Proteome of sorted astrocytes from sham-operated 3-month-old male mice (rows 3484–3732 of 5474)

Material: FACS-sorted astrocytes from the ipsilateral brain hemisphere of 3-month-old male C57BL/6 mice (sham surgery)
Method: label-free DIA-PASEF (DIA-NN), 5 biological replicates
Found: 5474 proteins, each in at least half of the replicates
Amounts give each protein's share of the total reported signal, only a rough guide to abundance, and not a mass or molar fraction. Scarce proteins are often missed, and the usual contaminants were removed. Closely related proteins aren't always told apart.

Mocs2 (Molybdopterin synthase sulfur carrier subunit): 28 ppm; Cadm3 (Cell adhesion molecule 3): 28 ppm, seen in 4 of 5; Usp10 (Ubiquitin carboxyl-terminal hydrolase 10): 28 ppm; Mrpl53 (Large ribosomal subunit protein mL53): 28 ppm; Adcyap1r1 (Pituitary adenylate cyclase-activating polypeptide type I receptor): 28 ppm, seen in 4 of 5; Kras (GTPase KRas): 28 ppm; Sco1 (Protein SCO1 homolog, mitochondrial): 28 ppm; Nf1 (Neurofibromin): 28 ppm; Ttc19 (Tetratricopeptide repeat protein 19, mitochondrial): 28 ppm; Slc25a21 (Mitochondrial 2-oxodicarboxylate carrier): 28 ppm; Anxa8 (Annexin A8): 28 ppm; Rgs7 (Regulator of G-protein signaling 7): 28 ppm; Tnrc6b (Trinucleotide repeat-containing gene 6B protein): 28 ppm; Cnot7 (CCR4-NOT transcription complex subunit 7): 28 ppm; Smarca4 (SWI/SNF-related matrix-associated actin-dependent regulator of chromatin subfamily A member 4): 28 ppm; Dnajb14 (DnaJ homolog subfamily B member 14): 28 ppm; Hmgb2 (High mobility group protein B2): 28 ppm; Smap2 (Stromal membrane-associated protein 2): 28 ppm; Kpna4 (Importin subunit alpha-3): 28 ppm; Q9CRC3 (UPF0235 protein C15orf40 homolog): 27 ppm; Rsl1d1 (Ribosomal L1 domain-containing protein 1): 27 ppm; Pon3 (Serum paraoxonase/lactonase 3): 27 ppm.
Vat1l (Synaptic vesicle membrane protein VAT-1 homolog-like): 27 ppm; Tmem19 (Transmembrane protein 19): 27 ppm; Rpp30 (Ribonuclease P protein subunit p30): 27 ppm, seen in 4 of 5; Snapin (SNARE-associated protein Snapin): 27 ppm; Fndc3a (Fibronectin type-III domain-containing protein 3A): 27 ppm; Hdac3 (Histone deacetylase 3): 27 ppm; Jund (Transcription factor JunD): 27 ppm, seen in 4 of 5; Nup42 (Nucleoporin NUP42): 27 ppm; Arf5 (ADP-ribosylation factor 5): 27 ppm; Mrps6 (Small ribosomal subunit protein bS6m): 27 ppm; Galnt16 (Polypeptide N-acetylgalactosaminyltransferase 16): 27 ppm; Bola3 (BolA-like protein 3): 27 ppm, seen in 4 of 5; Map1lc3a (Microtubule-associated protein 1 light chain 3 alpha): 27 ppm, seen in 4 of 5; Ppm1f (Protein phosphatase 1F): 27 ppm; Copz1 (Coatomer subunit zeta-1): 27 ppm; Klk5 (Kallikrein c): 27 ppm, seen in 3 of 5; Ap3s2 (AP-3 complex subunit sigma-2): 27 ppm; Trpm3 (Transient receptor potential cation channel subfamily M member 3): 27 ppm; Tpd52l1 (Tumor protein D53): 27 ppm; Pnpla8 (Calcium-independent phospholipase A2-gamma): 27 ppm; Cep250 (Centrosome-associated protein CEP250): 27 ppm; Bdh2 (Dehydrogenase/reductase SDR family member 6): 27 ppm.
Ppp4r3b (Serine/threonine-protein phosphatase 4 regulatory subunit 3B): 27 ppm; Anpep (Aminopeptidase N): 27 ppm; Dnajc13 (DnaJ heat shock protein family (Hsp40) member C13): 27 ppm; Gtf3c1 (General transcription factor 3C polypeptide 1): 27 ppm; Cyb5r2 (NADH-cytochrome b5 reductase 2): 27 ppm, seen in 4 of 5; Hspbp1 (Hsp70-binding protein 1): 27 ppm; Hkdc1 (Hexokinase HKDC1): 27 ppm; Ubr5 (E3 ubiquitin-protein ligase UBR5): 27 ppm; Nip7 (60S ribosome subunit biogenesis protein NIP7 homolog): 27 ppm; Usp19 (Ubiquitin carboxyl-terminal hydrolase 19): 27 ppm; Uqcc3 (Ubiquinol-cytochrome-c reductase complex assembly factor 3): 27 ppm; Imp3 (U3 small nucleolar ribonucleoprotein protein IMP3): 27 ppm, seen in 4 of 5; Rilpl1 (RILP-like protein 1): 27 ppm; Map2k6 (Dual specificity mitogen-activated protein kinase kinase 6): 27 ppm; Ecpas (Proteasome adapter and scaffold protein ECM29): 27 ppm; Wipf1 (WAS/WASL-interacting protein family member 1): 27 ppm; Gadd45gip1 (Large ribosomal subunit protein mL64): 27 ppm; Nelfb (Negative elongation factor B): 27 ppm; Prp4k (Serine/threonine-protein kinase PRP4 homolog): 27 ppm; Mrpl40 (Large ribosomal subunit protein mL40): 27 ppm; Tmco1 (Calcium load-activated calcium channel): 27 ppm, seen in 4 of 5; Adam22 (Disintegrin and metalloproteinase domain-containing protein 22): 27 ppm.
Arnt2 (Aryl hydrocarbon receptor nuclear translocator 2): 27 ppm; Fdft1 (Squalene synthase): 27 ppm; Gnl3 (Guanine nucleotide-binding protein-like 3): 27 ppm; Znrd2 (Protein ZNRD2): 27 ppm, seen in 4 of 5; Epm2aip1 (EPM2A-interacting protein 1): 27 ppm; Ints10 (Integrator complex subunit 10): 27 ppm; Cdc40 (Pre-mRNA-processing factor 17): 27 ppm; Rbpms2 (RNA-binding protein with multiple splicing 2): 27 ppm; Fam234b (Protein FAM234B): 27 ppm; Sv2a (Synaptic vesicle glycoprotein 2A): 27 ppm; Sec24b (SEC24 homolog B, COPII coat complex component): 27 ppm; Trim9 (E3 ubiquitin-protein ligase TRIM9): 27 ppm; Mrpl55 (Large ribosomal subunit protein mL55): 27 ppm; Stom (Stomatin): 27 ppm; Cfap418 (Cilia- and flagella-associated protein 418): 27 ppm; Pm20d1 (N-fatty-acyl-amino acid synthase/hydrolase PM20D1): 27 ppm; Grb14 (Growth factor receptor-bound protein 14): 27 ppm, seen in 4 of 5; Tusc3 (Dolichyl-diphosphooligosaccharide--protein glycosyltransferase subunit TUSC3): 27 ppm; Rnf114 (E3 ubiquitin-protein ligase RNF114): 27 ppm; Sult1a1 (Sulfotransferase 1A1): 27 ppm; Rnf126 (E3 ubiquitin-protein ligase RNF126): 27 ppm, seen in 4 of 5; Cdk11b (Cyclin-dependent kinase 11B): 27 ppm.
Chordc1 (Cysteine and histidine-rich domain-containing protein 1): 27 ppm; Exosc7 (Exosome complex exonuclease RRP42): 27 ppm; Kank2 (KN motif and ankyrin repeat domain-containing protein 2): 27 ppm; Ift22 (Intraflagellar transport protein 22 homolog): 27 ppm; Med22 (Mediator of RNA polymerase II transcription subunit 22): 27 ppm; Kct2 (Keratinocyte-associated transmembrane protein 2): 27 ppm; Anapc1 (Anaphase-promoting complex subunit 1): 27 ppm; Plod3 (Multifunctional procollagen lysine hydroxylase and glycosyltransferase LH3): 27 ppm; Cnot9 (CCR4-NOT transcription complex subunit 9): 27 ppm; Cntn2 (Contactin-2): 27 ppm; Gopc (Golgi-associated PDZ and coiled-coil motif-containing protein): 27 ppm; Nr1d1 (Nuclear receptor subfamily 1 group D member 1): 27 ppm, seen in 4 of 5; Ctsk (Cathepsin K): 26 ppm, seen in 3 of 5; Nubp2 (Cytosolic Fe-S cluster assembly factor NUBP2): 26 ppm; Ddx39a (ATP-dependent RNA helicase DDX39A): 26 ppm; Wac (WW domain-containing adapter protein with coiled-coil): 26 ppm; Chmp2a (Charged multivesicular body protein 2a): 26 ppm; Ptpn13 (Tyrosine-protein phosphatase non-receptor type 13): 26 ppm; Ncoa2 (Nuclear receptor coactivator 2): 26 ppm; Wdr77 (Methylosome protein WDR77): 26 ppm; Amot (Angiomotin): 26 ppm; Epb41l1 (Band 4.1-like protein 1): 26 ppm.
Cebpzos (Protein CEBPZOS): 26 ppm; Ciapin1 (Anamorsin): 26 ppm; Ece1 (Endothelin-converting enzyme 1): 26 ppm; Rfc2 (Replication factor C subunit 2): 26 ppm; Med9 (Mediator of RNA polymerase II transcription subunit 9): 26 ppm; Pcp4 (Calmodulin regulator protein PCP4): 26 ppm; Btd (Biotinidase): 26 ppm; Scrn3 (Secernin-3): 26 ppm; Sco2 (Protein SCO2 homolog, mitochondrial): 26 ppm; Phlpp1 (PH domain leucine-rich repeat-containing protein phosphatase 1): 26 ppm; Yme1l1 (ATP-dependent zinc metalloprotease YME1L1): 26 ppm; Fmo5 (Flavin-containing monooxygenase 5): 26 ppm; Csrp2 (Cysteine and glycine-rich protein 2): 26 ppm, seen in 4 of 5; Dnaaf5 (Dynein axonemal assembly factor 5): 26 ppm; Yy1 (Transcriptional repressor protein YY1): 26 ppm; Arhgef2 (Rho guanine nucleotide exchange factor 2): 26 ppm; Srp72 (Signal recognition particle subunit SRP72): 26 ppm; Mtm1 (Myotubularin): 26 ppm; Efcab14 (EF-hand calcium-binding domain-containing protein 14): 26 ppm; Rimoc1 (RAB7A-interacting MON1-CCZ1 complex subunit 1): 26 ppm; Dctn6 (Dynactin subunit 6): 26 ppm; Supt4h1a/Supt4h1b (Transcription elongation factor SPT4-A): 26 ppm.
Nt5c1a (Cytosolic 5'-nucleotidase 1A): 26 ppm; Mrto4 (mRNA turnover protein 4 homolog): 26 ppm; Ten1 (CST complex subunit TEN1): 26 ppm, seen in 4 of 5; Use1 (Vesicle transport protein USE1): 26 ppm; Usp25 (Ubiquitin carboxyl-terminal hydrolase 25): 26 ppm, seen in 4 of 5; Wdr35 (WD repeat-containing protein 35): 26 ppm; Acap2 (Arf-GAP with coiled-coil, ANK repeat and PH domain-containing protein 2): 26 ppm; Thnsl2 (Threonine synthase-like 2): 26 ppm; Ciao1 (Probable cytosolic iron-sulfur protein assembly protein CIAO1): 26 ppm, seen in 4 of 5; Exoc3 (Exocyst complex component 3): 26 ppm; Zfpl1 (Zinc finger protein-like 1): 26 ppm; Fam234a (Protein FAM234A): 26 ppm; Cbl (E3 ubiquitin-protein ligase CBL): 26 ppm; Tmem63a (Mechanosensitive cation channel TMEM63A): 26 ppm, seen in 4 of 5; Renbp (N-acylglucosamine 2-epimerase): 26 ppm; Dlg2 (Disks large homolog 2): 26 ppm; Exoc7 (Exocyst complex component 7): 26 ppm; Ptdss1 (Phosphatidylserine synthase 1): 26 ppm, seen in 4 of 5; Mrpl24 (Large ribosomal subunit protein uL24m): 26 ppm; Dtx3 (Probable E3 ubiquitin-protein ligase DTX3): 26 ppm; Ebna1bp2 (Probable rRNA-processing protein EBP2): 26 ppm; Acot9 (Acyl-coenzyme A thioesterase 9, mitochondrial): 26 ppm.
Dus3l (tRNA-dihydrouridine(47) synthase [NAD(P)(+)]-like): 26 ppm; Prrt2 (Proline-rich transmembrane protein 2): 26 ppm; Mre11 (Double-strand break repair protein MRE11): 26 ppm; Mterf2 (Transcription termination factor 2, mitochondrial): 26 ppm, seen in 4 of 5; Rbl2 (Retinoblastoma-like protein 2): 26 ppm; Rgcc (Regulator of cell cycle RGCC): 26 ppm; Aimp2 (Aminoacyl tRNA synthase complex-interacting multifunctional protein 2): 26 ppm; Letmd1 (LETM1 domain-containing protein 1): 26 ppm; Mtx3 (Metaxin): 26 ppm; Mlst8 (Target of rapamycin complex subunit LST8): 26 ppm; Trappc8 (Trafficking protein particle complex 8): 26 ppm; Fez1 (Fasciculation and elongation protein zeta-1): 26 ppm; Pik3c3 (Phosphatidylinositol 3-kinase catalytic subunit type 3): 26 ppm; Washc1 (WASH complex subunit 1): 26 ppm; Pigk (GPI-anchor transamidase): 26 ppm; Thtpa (Thiamine-triphosphatase): 25 ppm; Wnk2 (Serine/threonine-protein kinase WNK2): 25 ppm; Derpc (Decreased expression in renal and prostate cancer protein): 25 ppm; Cisd2 (CDGSH iron-sulfur domain-containing protein 2): 25 ppm, seen in 4 of 5; Gng11 (Guanine nucleotide-binding protein G(I)/G(S)/G(O) subunit gamma-11): 25 ppm; Slc39a10 (Zinc transporter ZIP10): 25 ppm, seen in 4 of 5; Q9D7E4 (UPF0449 protein C19orf25 homolog): 25 ppm.
Ap3s1 (AP-3 complex subunit sigma-1): 25 ppm; Med15 (Mediator of RNA polymerase II transcription subunit 15): 25 ppm; Plrg1 (Pleiotropic regulator 1): 25 ppm; Sall2 (Sal-like protein 2): 25 ppm; Naa10 (N-alpha-acetyltransferase 10): 25 ppm; Jpt2 (Jupiter microtubule associated homolog 2): 25 ppm; Ints14 (Integrator complex subunit 14): 25 ppm; Pih1d1 (PIH1 domain-containing protein 1): 25 ppm; Tmem126a (Transmembrane protein 126A): 25 ppm; Drg1 (Developmentally-regulated GTP-binding protein 1): 25 ppm; Mbnl1 (Muscleblind-like protein 1): 25 ppm; Gfpt1 (Glutamine--fructose-6-phosphate aminotransferase [isomerizing] 1): 25 ppm; Pdpr (Pyruvate dehydrogenase phosphatase regulatory subunit, mitochondrial): 25 ppm; Dennd4c (DENN domain-containing protein 4C): 25 ppm; Pum2 (Pumilio homolog 2): 25 ppm; Mrrf (Ribosome-recycling factor, mitochondrial): 25 ppm; Stambp (STAM-binding protein): 25 ppm; Ubl7 (Ubiquitin-like protein 7): 25 ppm, seen in 4 of 5; Igsf11 (Immunoglobulin superfamily member 11): 25 ppm; Taok1 (Serine/threonine-protein kinase TAO1): 25 ppm; Taf5 (Transcription initiation factor TFIID subunit 5): 25 ppm; Rfc4 (Replication factor C subunit 4): 25 ppm.
Kdsr (3-ketodihydrosphingosine reductase): 25 ppm; Ddx3x (ATP-dependent RNA helicase DDX3X): 25 ppm, seen in 4 of 5; Xiap (E3 ubiquitin-protein ligase XIAP): 25 ppm; Yeats4 (YEATS domain-containing protein 4): 25 ppm, seen in 4 of 5; Lysmd2 (LysM and putative peptidoglycan-binding domain-containing protein 2): 25 ppm; Smpd4 (Sphingomyelin phosphodiesterase 4): 25 ppm; Mrps10 (Small ribosomal subunit protein uS10m): 25 ppm; Mpi (Mannose-6-phosphate isomerase): 25 ppm; Ift74 (Intraflagellar transport protein 74 homolog): 25 ppm; C3 (Complement C3): 25 ppm, seen in 4 of 5; Carns1 (Carnosine synthase 1): 25 ppm, seen in 4 of 5; Nt5m (5'(3')-deoxyribonucleotidase, mitochondrial): 25 ppm; Eif5b (Eukaryotic translation initiation factor 5B): 25 ppm; Cln5 (Bis(monoacylglycero)phosphate synthase CLN5): 25 ppm; Tor1a (Torsin-1A): 25 ppm, seen in 4 of 5; Zcchc8 (Zinc finger CCHC domain-containing protein 8): 25 ppm; Arap1 (Arf-GAP with Rho-GAP domain, ANK repeat and PH domain-containing protein 1): 25 ppm; Ggps1 (Geranylgeranyl pyrophosphate synthase): 25 ppm; Ube2e1/Ube2e3/Ube2e2 (Ubiquitin-conjugating enzyme E2 E1): 25 ppm, seen in 4 of 5; Ring1 (E3 ubiquitin-protein ligase RING1): 25 ppm; Trappc2l (Trafficking protein particle complex subunit 2-like protein): 25 ppm; Actr3b (Actin-related protein 3B): 25 ppm.
Lyrm2 (LYR motif-containing protein 2): 25 ppm; Lgi3 (Leucine-rich repeat LGI family member 3): 25 ppm; Fam185a (Protein FAM185A): 25 ppm; Fam20b (Glycosaminoglycan xylosylkinase): 25 ppm; Phf10 (PHD finger protein 10): 25 ppm; Pten (Phosphatidylinositol 3,4,5-trisphosphate 3-phosphatase and dual-specificity protein phosphatase PTEN): 25 ppm; Ccdc25 (Coiled-coil domain-containing protein 25): 25 ppm; Adam17 (Disintegrin and metalloproteinase domain-containing protein 17): 25 ppm; Cbln2 (Cerebellin-2): 25 ppm; Sephs2 (Selenide, water dikinase 2): 25 ppm; Stxbp5 (Syntaxin-binding protein 5): 25 ppm; Prkaa1 (5'-AMP-activated protein kinase catalytic subunit alpha-1): 25 ppm; Pcmtd1 (Protein-L-isoaspartate O-methyltransferase domain-containing protein 1): 25 ppm; Lclat1 (Lysocardiolipin acyltransferase 1): 25 ppm; Mmaa (Methylmalonic aciduria type A homolog, mitochondrial): 25 ppm; Avl9 (Late secretory pathway protein AVL9 homolog): 25 ppm; Amfr (E3 ubiquitin-protein ligase AMFR): 25 ppm; Ppox (Protoporphyrinogen oxidase): 25 ppm; Exoc8 (Exocyst complex component 8): 25 ppm; Phf2 (Lysine-specific demethylase PHF2): 25 ppm; Mtor (Serine/threonine-protein kinase mTOR): 25 ppm; Fgg (Fibrinogen gamma chain): 25 ppm.
Kif1c (Kinesin-like protein KIF1C): 25 ppm; Pgam5 (Serine/threonine-protein phosphatase PGAM5, mitochondrial): 25 ppm, seen in 4 of 5; Utp6 (U3 small nucleolar RNA-associated protein 6 homolog): 25 ppm; Gatb (Glutamyl-tRNA(Gln) amidotransferase subunit B, mitochondrial): 25 ppm; Chmp5 (Charged multivesicular body protein 5): 25 ppm; Pacs2 (Phosphofurin acidic cluster sorting protein 2): 25 ppm; Stx6 (Syntaxin-6): 25 ppm.